Title: Soluble protein extract of liver from 18-day chicken embryos (rows 1–408 of 1226)

Liver was taken from a chicken embryo on day 18 of incubation. It was homogenized in water and spun at low speed, and the supernatant was kept as an extract. The extract served as a comparison tissue, to separate muscle-specific components from proteins common to embryonic tissues. Birds excrete nitrogen as uric acid, which the liver makes from purines, rather than as urea.

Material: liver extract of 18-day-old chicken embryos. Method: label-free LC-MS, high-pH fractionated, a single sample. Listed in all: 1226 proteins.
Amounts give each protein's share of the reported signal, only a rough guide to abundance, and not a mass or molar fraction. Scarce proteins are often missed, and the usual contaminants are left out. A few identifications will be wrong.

ALDOB, Fructose-bisphosphate aldolase B	55000 ppm
PCK2, Phosphoenolpyruvate carboxykinase [GTP], mitochondrial	34000 ppm
ATP5F1B, ATP synthase F(1) complex catalytic subunit beta, mitochondrial	33000 ppm
GAPDH, Glyceraldehyde-3-phosphate dehydrogenase	32000 ppm
ENO1, Alpha-enolase	23000 ppm
HSPD1, 60 kDa heat shock protein, mitochondrial	22000 ppm
LDHB, L-lactate dehydrogenase B chain	21000 ppm
ACTG1, Actin, cytoplasmic 2	19000 ppm
FBP1, Uncharacterized protein	15000 ppm
A0A1D5PN54, ATP synthase subunit alpha	15000 ppm
APOA1, Apolipoprotein A-I	14000 ppm
HBAD, Hemoglobin subunit alpha-D	11000 ppm
SULT, Sulfotransferase	11000 ppm
GART, Trifunctional purine biosynthetic protein adenosine-3	11000 ppm
PPIA, Peptidyl-prolyl cis-trans isomerase	10000 ppm
ATIC, Bifunctional purine biosynthesis protein ATIC	10000 ppm
HADHA, Uncharacterized protein	10000 ppm
ACAT1, Uncharacterized protein	10000 ppm
GLUD1, Glutamate dehydrogenase 1, mitochondrial	9900 ppm
TPI1, Triosephosphate isomerase	9400 ppm
NUDT5, ADP-sugar pyrophosphatase	9200 ppm
PGAM1, Phosphoglycerate mutase 1	8300 ppm
CAT, Catalase	7400 ppm
HBAA, Hemoglobin subunit alpha-A	7200 ppm
HSPA9, Stress-70 protein, mitochondrial	7100 ppm
PC, Uncharacterized protein	7000 ppm
PDIA3, Protein disulfide-isomerase A3	6900 ppm
ALDH9A1, Uncharacterized protein	6800 ppm
PHGDH, D-3-phosphoglycerate dehydrogenase	6700 ppm
HSPA8, Heat shock cognate 71 kDa protein	6700 ppm
ADH1, Alcohol dehydrogenase 1	6500 ppm
HSP90B1, Endoplasmin	6500 ppm
MTHFD1, Uncharacterized protein	6200 ppm
P4HB, Protein disulfide-isomerase	5900 ppm
TKT, Uncharacterized protein	5700 ppm
CTH, Uncharacterized protein	5400 ppm
HSPA5, Endoplasmic reticulum chaperone BiP	5300 ppm
NME2, Nucleoside diphosphate kinase	5300 ppm
HBZ, Hemoglobin subunit pi	5300 ppm
P09244, Tubulin beta-7 chain	5300 ppm
BHMT, Uncharacterized protein	5000 ppm
RPS20, Uncharacterized protein	5000 ppm
GPD1L2, Glycerol-3-phosphate dehydrogenase	4900 ppm
LOC107053269, Uncharacterized protein	4900 ppm
GLUL, Glutamine synthetase	4900 ppm
TUBA1A, Tubulin alpha-1A chain	4300 ppm
FH, Uncharacterized protein	4200 ppm
PGK, Phosphoglycerate kinase	4200 ppm
MDH2, Malate dehydrogenase	4100 ppm
ATP5H, ATP synthase subunit d, mitochondrial	4100 ppm
Q08392, Glutathione S-transferase	4100 ppm
NPM1, Nucleophosmin	4000 ppm
RPL13, Large ribosomal subunit protein eL13	4000 ppm
HMGCS2, 3-hydroxy-3-methylglutaryl coenzyme A synthase	4000 ppm
ALDH2, Uncharacterized protein	3900 ppm
RPS3A, 40S ribosomal protein S3a	3900 ppm
HBE, Hemoglobin subunit epsilon	3700 ppm
SHMT1, Serine hydroxymethyltransferase	3400 ppm
PRDX1, Peroxiredoxin-1	3400 ppm
HSP90AA1, Heat shock protein HSP 90-alpha	3300 ppm
ALDOC, Fructose-bisphosphate aldolase	3300 ppm
RPL11, Uncharacterized protein	3300 ppm
ACO1, Cytoplasmic aconitate hydratase	3300 ppm
HSPE1, Heat shock protein 10	3200 ppm
ACAA2, Uncharacterized protein	3200 ppm
SLC25A6, Uncharacterized protein	3200 ppm
DBI, Acyl-CoA-binding protein	3100 ppm
EEF1A, Elongation factor 1-alpha 1	3100 ppm
E1BTT4, Hydroxyacyl-CoA dehydrogenase trifunctional multienzyme complex subunit beta	3100 ppm
LOC107080643, Uncharacterized protein	3100 ppm
RPS6, Small ribosomal subunit protein eS6	2900 ppm
RPSA, Small ribosomal subunit protein uS2	2800 ppm
FAH, Uncharacterized protein	2700 ppm
vcp, Valosin containing protein	2600 ppm
YWHAE, 14-3-3 protein epsilon	2600 ppm
GATM, Glycine amidinotransferase, mitochondrial	2600 ppm
ATP5O, Uncharacterized protein	2500 ppm
ACADL, Uncharacterized protein	2500 ppm
RRBP1, Uncharacterized protein	2400 ppm
NCL, Nucleolin	2400 ppm
HPD, 4-hydroxyphenylpyruvate dioxygenase	2400 ppm
ECH1, Uncharacterized protein	2400 ppm
DECR1, Uncharacterized protein	2400 ppm
IDH1, Isocitrate dehydrogenase	2300 ppm
GOT1, Aspartate aminotransferase, cytoplasmic	2300 ppm
IDH2, Isocitrate dehydrogenase	2300 ppm
ATP5J, ATP synthase-coupling factor 6, mitochondrial	2300 ppm
ATP5F1, Uncharacterized protein	2200 ppm
RPL6, 60S ribosomal protein L6	2200 ppm
YWHAB, 14-3-3 protein beta/alpha	2200 ppm
EEF2, Elongation factor 2	2200 ppm
RPL32, Uncharacterized protein	2200 ppm
ACO2, Aconitate hydratase, mitochondrial	2200 ppm
PDIA4, Protein disulfide-isomerase A4	2200 ppm
LOC107048987, Methyltransferase type 11 domain-containing protein	2200 ppm
RPS14, Uncharacterized protein	2000 ppm
RPL7, Large ribosomal subunit protein uL30	2000 ppm
CALR, Uncharacterized protein	2000 ppm
NNT, Uncharacterized protein	1900 ppm
ACLY, ATP-citrate synthase	1900 ppm
TPM3, Uncharacterized protein	1800 ppm
RIDA, Uncharacterized protein	1800 ppm
COX4I1, Cytochrome c oxidase subunit 4I1	1800 ppm
ADH5, S-(hydroxymethyl)glutathione dehydrogenase	1800 ppm
APOC3, Uncharacterized protein	1800 ppm
CCT6, T-complex protein 1 subunit zeta	1800 ppm
HNRNPA3, Heterogeneous nuclear ribonucleoprotein A3	1800 ppm
ALDH4A1, Uncharacterized protein	1700 ppm
BAAT, Uncharacterized protein	1700 ppm
RPL28, Ribosomal protein L28	1700 ppm
RPS8, 40S ribosomal protein S8	1700 ppm
ALB, Albumin	1700 ppm
PHB1, Prohibitin 1	1700 ppm
PRPS2, Ribose-phosphate pyrophosphokinase 2	1700 ppm
BCKDHA, 2-oxoisovalerate dehydrogenase subunit alpha	1700 ppm
RPL8, Ribosomal protein L8	1700 ppm
ETFA, Uncharacterized protein	1700 ppm
H2B-VIII/H2B-V/H2B-I/…, Histone H2B 8	1600 ppm
AHCY, Adenosylhomocysteinase	1600 ppm
TKFC, Uncharacterized protein	1600 ppm
UQCRC2, Ubiquinol-cytochrome c reductase core protein 2	1600 ppm
YWHAQ, 14-3-3 protein theta	1500 ppm
AFP, Alpha-fetoprotein	1500 ppm
UQCRC1, Ubiquinol-cytochrome c reductase core protein 1	1500 ppm
GSTM2, Glutathione S-transferase 2	1500 ppm
PRDX6, Peroxiredoxin-6	1500 ppm
RPL3, Ribosomal protein L3	1500 ppm
RPL31, Ribosomal protein L31	1500 ppm
PAH, Phenylalanine hydroxylase	1500 ppm
GRHPR, Uncharacterized protein	1500 ppm
RPL35, Large ribosomal subunit protein uL29	1500 ppm
CCT2, Chaperonin containing TCP1 subunit 2	1400 ppm
CYB5A, Cytochrome b5	1400 ppm
ADH1C, Uncharacterized protein	1400 ppm
tcp-1, T-complex protein 1 subunit delta	1400 ppm
RPS12, Small ribosomal subunit protein eS12	1400 ppm
CCT3, T-complex protein 1 subunit gamma	1400 ppm
PSAT1, Phosphoserine aminotransferase	1400 ppm
YWHAZ, 14-3-3 protein zeta	1400 ppm
PPIB, Peptidyl-prolyl cis-trans isomerase B	1400 ppm
RPS7, 40S ribosomal protein S7	1400 ppm
ATP5C1, ATP synthase subunit gamma	1400 ppm
PHB2, Prohibitin-2	1400 ppm
RPS25, Uncharacterized protein	1400 ppm
EHHADH, Uncharacterized protein	1400 ppm
MARCKS, Myristoylated alanine-rich C-kinase substrate	1400 ppm
RPL4, Uncharacterized protein	1400 ppm
NDUFS1, Uncharacterized protein	1300 ppm
RPL7A, Large ribosomal subunit protein eL8	1300 ppm
MDH1, Malate dehydrogenase, cytoplasmic	1300 ppm
RPL12, Uncharacterized protein	1300 ppm
GNMT, Glycine N-methyltransferase	1300 ppm
RPS16, Ribosomal protein S16	1300 ppm
GSTA2, Glutathione S-transferase	1300 ppm
CCT8, T-complex protein 1 subunit theta	1300 ppm
TCP1, T-complex 1	1300 ppm
RPL27A, Uncharacterized protein	1200 ppm
ALDH7A1, Uncharacterized protein	1200 ppm
MTTP, Uncharacterized protein	1200 ppm
LOC769704, Carboxylic ester hydrolase	1200 ppm
cRPS11, Ribosomal protein S11	1200 ppm
CPT1A, Carnitine palmitoyltransferase 1A	1200 ppm
HBB, Hemoglobin subunit beta	1200 ppm
RPS21, 40S ribosomal protein S21	1200 ppm
RPL35A, Uncharacterized protein	1200 ppm
LRPPRC, Uncharacterized protein	1200 ppm
PEBP1, Uncharacterized protein	1200 ppm
RPS3, Uncharacterized protein	1200 ppm
RPS28, Uncharacterized protein	1100 ppm
DHRS7, Uncharacterized protein	1100 ppm
TUFM, Elongation factor Tu, mitochondrial	1100 ppm
HNRNPA2B1, Heterogeneous nuclear ribonucleoprotein A2/B1	1100 ppm
COX5A, Uncharacterized protein	1100 ppm
RPL10A, Ribosomal protein	1100 ppm
HSD17B10, Uncharacterized protein	1100 ppm
A0A1D5PW56, Uncharacterized protein	1100 ppm
RPS4, Small ribosomal subunit protein eS4	1100 ppm
SCP2, Sterol carrier protein 2	1100 ppm
RPL21, Ribosomal protein L21	1000 ppm
HNRNPK, Heterogeneous nuclear ribonucleoprotein K	1000 ppm
RAN, GTP-binding nuclear protein Ran	1000 ppm
ECI1, Uncharacterized protein	1000 ppm
SORD, Sorbitol dehydrogenase	1000 ppm
ARHGDIA, Uncharacterized protein	1000 ppm
PDHB, Uncharacterized protein	1000 ppm
RPS26, 40S ribosomal protein S26	1000 ppm
ATP5L, ATP synthase subunit g	1000 ppm
GSTZ1, Uncharacterized protein	1000 ppm
RPL24, Uncharacterized protein	1000 ppm
CLTC, Clathrin heavy chain	1000 ppm
SOD1, Superoxide dismutase [Cu-Zn]	990 ppm
PARK7, Protein/nucleic acid deglycase DJ-1	990 ppm
RPS19, Uncharacterized protein	990 ppm
RPL26, Large ribosomal subunit protein uL24	980 ppm
RACK1, Small ribosomal subunit protein RACK1	980 ppm
PDIA6, Uncharacterized protein	960 ppm
ACTN4, Alpha-actinin-4	960 ppm
RPL23A, Uncharacterized protein	950 ppm
RPL22, Large ribosomal subunit protein eL22	940 ppm
H, Hemoglobin subunit rho	930 ppm
SUCLG2, Succinate--CoA ligase	930 ppm
GDI2, Rab GDP dissociation inhibitor	910 ppm
AIRC, Multifunctional protein ADE2	910 ppm
GOT2, Aspartate aminotransferase, mitochondrial	900 ppm
PABPC1, Polyadenylate-binding protein	890 ppm
LMAN1, Uncharacterized protein	880 ppm
RPL15, Large ribosomal subunit protein eL15	870 ppm
PSMA1, Proteasome subunit alpha type-1	870 ppm
GRPEL1, GrpE protein homolog	870 ppm
ALDH6A1, Uncharacterized protein	840 ppm
EEF1D, Uncharacterized protein	840 ppm
PYGL, Alpha-1,4 glucan phosphorylase	830 ppm
BDH2, Uncharacterized protein	830 ppm
MYH9, Myosin-9	830 ppm
RPS23, Uncharacterized protein	820 ppm
EIF4A2, Eukaryotic initiation factor 4A-II	820 ppm
DLD, Dihydrolipoyl dehydrogenase	820 ppm
RPN1, Dolichyl-diphosphooligosaccharide--protein glycosyltransferase subunit 1	810 ppm
TIMM8A, Uncharacterized protein	810 ppm
SLC16A1, Solute carrier family 16 member 1	800 ppm
FMO3, Dimethylaniline monooxygenase	800 ppm
FAU, 40S ribosomal protein S30	800 ppm
ALDH3A2, Aldehyde dehydrogenase	790 ppm
LOC107049545, Uncharacterized protein	790 ppm
TALDO1, Transaldolase	780 ppm
HSDL2, Uncharacterized protein	780 ppm
CCT5, T-complex protein 1 subunit epsilon	780 ppm
ACTC1, Actin, alpha cardiac muscle 1	780 ppm
CCT7, T-complex protein 1 subunit eta	770 ppm
PPID, Uncharacterized protein	760 ppm
SLC25A5, Uncharacterized protein	750 ppm
PRDX3, Uncharacterized protein	750 ppm
RPLP0, Large ribosomal subunit protein uL10	750 ppm
FKBP12, Peptidylprolyl isomerase	740 ppm
RPL19, Ribosomal protein L19	740 ppm
YWHAG, 14-3-3 protein gamma	730 ppm
RPL27, Large ribosomal subunit protein eL27	720 ppm
RPL10L1, Uncharacterized protein	710 ppm
ACSL1, Acyl-CoA synthetase long chain family member 1	710 ppm
ACAA1, Uncharacterized protein	700 ppm
HAO1, Uncharacterized protein	700 ppm
TLN1, Talin-1	690 ppm
EPRS, Uncharacterized protein	690 ppm
GCDH, Glutaryl-CoA dehydrogenase	680 ppm
SDHA, Succinate dehydrogenase [ubiquinone] flavoprotein subunit, mitochondrial	660 ppm
rbf, Progesterone receptor binding protein	660 ppm
ETFDH, Uncharacterized protein	660 ppm
ERH, Enhancer of rudimentary homolog	660 ppm
DPYS, Uncharacterized protein	660 ppm
TMSB4X, Thymosin beta	650 ppm
CANX, Uncharacterized protein	640 ppm
CALM, Calmodulin	640 ppm
COX6C, Uncharacterized protein	630 ppm
ADSL, Adenylosuccinate lyase	630 ppm
IGF2BP3, Insulin-like growth factor 2 mRNA-binding protein 3	620 ppm
CFL2, Cofilin-2	620 ppm
RPL5, Large ribosomal subunit protein uL18	620 ppm
BASP1, Brain acid soluble protein 1 homolog	600 ppm
PPA1, Uncharacterized protein	600 ppm
TUBB4B, Tubulin beta chain	600 ppm
HADH, Uncharacterized protein	600 ppm
ACOX1, Acyl-coenzyme A oxidase	600 ppm
VIM, Vimentin	590 ppm
LOC770025, Large ribosomal subunit protein uL22	590 ppm
SPTAN1, Spectrin alpha chain, non-erythrocytic 1	580 ppm
P09206, Tubulin beta-3 chain	580 ppm
DPYSL2, Dihydropyrimidinase-related protein 2	580 ppm
BPNT1, 3(2), 5-bisphosphate nucleotidase 1	580 ppm
RPS13, Small ribosomal subunit protein uS15	570 ppm
NHERF1, Na(+)/H(+) exchange regulatory cofactor NHE-RF1	570 ppm
CYP8B1, Uncharacterized protein	570 ppm
ST13, Hsc70-interacting protein	560 ppm
RPS2, Uncharacterized protein	560 ppm
PSMA6, Proteasome subunit alpha type	560 ppm
MAT1A, S-adenosylmethionine synthase	560 ppm
VDAC2, Voltage dependent anion channel 2	550 ppm
CTSZ, Uncharacterized protein	550 ppm
DER, D-erythrulose reductase	540 ppm
GCAT, Uncharacterized protein	540 ppm
LOC107050681, Cytochrome c oxidase subunit	540 ppm
TST, Thiosulfate sulfurtransferase	530 ppm
IMMT, MICOS complex subunit MIC60	530 ppm
HNRNPH2, Uncharacterized protein	530 ppm
UCHL3, Ubiquitin carboxyl-terminal hydrolase	520 ppm
BLMH, Bleomycin hydrolase	520 ppm
RPL14, Uncharacterized protein	520 ppm
GPI, Glucose-6-phosphate isomerase	520 ppm
OTUB1, Ubiquitin thioesterase	510 ppm
STMN1, Stathmin	510 ppm
ADK, Adenosine kinase	510 ppm
DDX39B, Spliceosome RNA helicase DDX39B	500 ppm
HIBADH, 3-hydroxyisobutyrate dehydrogenase	490 ppm
BTF3L4, Transcription factor BTF3 homolog 4	490 ppm
RPL37A, Large ribosomal subunit protein eL43	490 ppm
CNDP2, Uncharacterized protein	490 ppm
RPS17, Small ribosomal subunit protein eS17	490 ppm
FKBP25, Peptidylprolyl isomerase	490 ppm
GPHN, Gephyrin	490 ppm
RPLP1, Large ribosomal subunit protein P1	490 ppm
COX6A1, Cytochrome c oxidase subunit 6A, mitochondrial	480 ppm
STIP1, Uncharacterized protein	480 ppm
HSD17B4, 17-beta-hydroxysteroid dehydrogenase type IV	480 ppm
AK2, Uncharacterized protein	470 ppm
EIF3A, Eukaryotic translation initiation factor 3 subunit A	470 ppm
GLRX5, Glutaredoxin 5	470 ppm
SFXN1, Sideroflexin	470 ppm
MIF, Macrophage migration inhibitory factor	460 ppm
RPN2, Dolichyl-diphosphooligosaccharide--protein glycosyltransferase subunit 2	460 ppm
PLIN4, Perilipin	460 ppm
HNRNPH3, Heterogeneous nuclear ribonucleoprotein H3	460 ppm
PSMD6, Uncharacterized protein	450 ppm
PHPT1, Uncharacterized protein	450 ppm
DDX17, Uncharacterized protein	450 ppm
HNRNPA1, Uncharacterized protein	450 ppm
CPT2, Uncharacterized protein	440 ppm
MPST, Sulfurtransferase	440 ppm
TXNDC12, Uncharacterized protein	440 ppm
SLC25A10, Uncharacterized protein	440 ppm
C1H21ORF33, Uncharacterized protein	440 ppm
RPL34, Ribosomal protein L34	440 ppm
NQO1, Uncharacterized protein	430 ppm
LOC107049719, Proteasome subunit beta	430 ppm
RPL23, Uncharacterized protein	430 ppm
ATP5D, ATP synthase F(1) complex subunit delta, mitochondrial	430 ppm
PON2, Serum paraoxonase/arylesterase 2	430 ppm
EEF1B, Elongation factor 1-beta	420 ppm
NDUFA12, NADH dehydrogenase [ubiquinone] 1 alpha subcomplex subunit 12	420 ppm
YBX1, Y-box-binding protein 1	410 ppm
UQCRFS1, Cytochrome b-c1 complex subunit Rieske, mitochondrial	410 ppm
KHSRP, Far upstream element-binding protein 2	410 ppm
KPNB1, Uncharacterized protein	400 ppm
CIRBP, Uncharacterized protein	400 ppm
ESD, S-formylglutathione hydrolase	400 ppm
PDHA1, Pyruvate dehydrogenase E1 component subunit alpha	390 ppm
SLC2A2, Solute carrier family 2, facilitated glucose transporter member 2	390 ppm
OGDH, Uncharacterized protein	390 ppm
RPS24, 40S ribosomal protein S24	390 ppm
chPKCI, Protein kinase C inhibitor	380 ppm
NIPSNAP1, Uncharacterized protein	380 ppm
ALAD, Delta-aminolevulinic acid dehydratase	380 ppm
COX7B, Uncharacterized protein	380 ppm
SEC61B, Protein transport protein Sec61 subunit beta	380 ppm
SPTBN1, Spectrin beta chain	380 ppm
PSMA5, Proteasome subunit alpha type	380 ppm
STRAP, Serine-threonine kinase receptor-associated protein	380 ppm
OAT, Ornithine aminotransferase	370 ppm
AARS, Alanine--tRNA ligase	370 ppm
USP5, Ubiquitin carboxyl-terminal hydrolase	370 ppm
CA2, Carbonic anhydrase 2	370 ppm
NDUFC2, NADH dehydrogenase [ubiquinone] 1 subunit C2	370 ppm
DHFR, Dihydrofolate reductase	370 ppm
COPB1, Coatomer subunit beta	370 ppm
HMG14, Non-histone chromosomal protein HMG-14B	370 ppm
ABAT, Uncharacterized protein	370 ppm
HDGF, Uncharacterized protein	360 ppm
FAM129A, Uncharacterized protein	360 ppm
RPL18A, 60S ribosomal protein L18a	360 ppm
RAB1B, Uncharacterized protein	360 ppm
NDUFB8, Uncharacterized protein	350 ppm
GST2L, Glutathione S-transferase	350 ppm
CAPZA2, F-actin-capping protein subunit alpha-2	350 ppm
ACAT2, Uncharacterized protein	350 ppm
HYKK, Uncharacterized protein	350 ppm
DDT, D-dopachrome decarboxylase	340 ppm
AIFM1, Uncharacterized protein	340 ppm
RPS27A/UBB, Ubiquitin-ribosomal protein eS31 fusion protein	330 ppm
PSMD2, 26S proteasome non-ATPase regulatory subunit 2	330 ppm
PROSC, Pyridoxal phosphate homeostasis protein	330 ppm
LOC107049088, Uncharacterized protein	330 ppm
AGL, Uncharacterized protein	330 ppm
SFPQ, Uncharacterized protein	330 ppm
PCNA, Proliferating cell nuclear antigen	330 ppm
HIBCH, 3-hydroxyisobutyryl-CoA hydrolase, mitochondrial	330 ppm
LRPAP1, Uncharacterized protein	330 ppm
PSMC3, Proteasome 26S subunit, ATPase 3	330 ppm
ALDH5A1, Uncharacterized protein	330 ppm
HBE1, Beta-H globin	320 ppm
TPM4, Uncharacterized protein	320 ppm
ERP29, Endoplasmic reticulum resident protein 29	320 ppm
PSMA7, Proteasome subunit alpha type-7	320 ppm
LOC107049263, Uncharacterized protein	320 ppm
ATP1A3/ATP1A1, Sodium/potassium-transporting ATPase subunit alpha-3	320 ppm
MATR3, Uncharacterized protein	320 ppm
apoAIV, Apolipoprotein AIV	310 ppm
PPAT, Amidophosphoribosyltransferase	310 ppm
CSNK2A1, Casein kinase II subunit alpha	310 ppm
DDX3X, Uncharacterized protein	310 ppm
ACAD9, Uncharacterized protein	310 ppm
AMACR, Uncharacterized protein	310 ppm
QDPR, Uncharacterized protein	300 ppm
HIST1H111R, Histone H1.11R	300 ppm
PFN2, Profilin	300 ppm
MSN, Uncharacterized protein	300 ppm
AADAC, Uncharacterized protein	300 ppm
NDUFB10, Uncharacterized protein	300 ppm
HMGCL, Hydroxymethylglutaryl-CoA lyase, mitochondrial	290 ppm
FLNB, Uncharacterized protein	290 ppm
APOB, Apolipoprotein B	290 ppm
PCCA, Uncharacterized protein	290 ppm
SLC25A3, Solute carrier family 25 member 3	290 ppm
PDXK, Uncharacterized protein	290 ppm
NONO, Non-POU domain containing octamer binding	290 ppm
RPLP2, Ribosomal protein lateral stalk subunit P2	290 ppm
RPS5, Uncharacterized protein	290 ppm
MYH11, Myosin-11	280 ppm
COPA, Coatomer subunit alpha	280 ppm
DYNC1I2, Uncharacterized protein	280 ppm
YWHAH, Tyrosine 3-monooxygenase/tryptophan 5-monooxygenase activation protein eta	280 ppm

Gluconeogenic enzymes rank high: aldolase B and mitochondrial PEP carboxykinase lead the list, and fructose-1,6-bisphosphatase is also near the top. The purine biosynthesis enzymes GART and ATIC, glutamine synthetase and glutamate dehydrogenase rank high, which fits uric acid production in the bird liver. Hemoglobin chains, including the embryonic pi subunit, reflect blood in this highly vascular tissue.